# MRPL43 (Large ribosomal subunit protein mL43), Bos taurus

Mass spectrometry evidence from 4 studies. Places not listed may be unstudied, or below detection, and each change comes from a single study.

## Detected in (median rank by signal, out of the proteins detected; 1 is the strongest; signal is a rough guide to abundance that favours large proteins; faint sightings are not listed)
• kidney | rank 2000 of 5200 (1 study)
• MDBK cells (Bos taurus with Caprine alphaherpesvirus 1) | rank 1800 of 3100 (1 study)
• MDBK cells | rank 1800 of 3100 (1 study)
• testis | rank 2500 of 4400 (1 study)

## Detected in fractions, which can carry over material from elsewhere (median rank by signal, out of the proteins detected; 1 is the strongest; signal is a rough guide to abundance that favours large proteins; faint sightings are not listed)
• heart, mitochondria | rank 510 of 3500 (1 study)